Bos taurus PLA2G15 Lysosomal phospholipase A and acyltransferase

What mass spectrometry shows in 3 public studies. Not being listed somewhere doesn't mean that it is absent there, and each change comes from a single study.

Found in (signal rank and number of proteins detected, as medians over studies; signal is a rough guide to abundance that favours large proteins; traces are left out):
  soft palate epithelial cells (Bos taurus with Foot-and-mouth disease virus) — #1100 of 2400 (1 study)
  blastocyst — #1200 of 2300 (1 study)

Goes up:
  primary bovine myoblast lines derived from skeletal muscle and expanded in culture | conventional differentiation medium vs undifferentiated myoblasts in myoblast medium | 1.9× (n=2)